O-Acetylcarnitine

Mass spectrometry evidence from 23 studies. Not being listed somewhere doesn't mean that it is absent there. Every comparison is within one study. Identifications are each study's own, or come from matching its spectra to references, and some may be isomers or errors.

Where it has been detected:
  gastrocnemius muscle (Mus musculus)	4 studies
  blood plasma (Homo sapiens)	3 studies
  liver (Mus musculus)	3 studies
  blood plasma (Mus musculus)	2 studies
  whole animal (Caenorhabditis elegans)	1 study
  liver (Homo sapiens)	1 study
  urine (Homo sapiens)	1 study
  blood (Homo sapiens)	1 study
  esophagus (Homo sapiens)	1 study
  T cells (Homo sapiens)	1 study
  IMR-90 cells (Homo sapiens)	1 study
  C2C12 myoblasts (Mus musculus)	1 study
  small intestine contents (Mus musculus)	1 study
  macrophages (Mus musculus)	1 study
  small intestine (Mus musculus)	1 study
  cultured cells (Trypanosoma brucei brucei)	1 study

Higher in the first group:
  fasting for 4 hours vs fed ad libitum — whole Caenorhabditis elegans worms — 1.7-fold (n=3)

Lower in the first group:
  MIPS15 (1 µM, 5 h) vs DMSO — cultured bloodstream-form Trypanosoma brucei brucei strain 427 cells — 2.7-fold (n=4)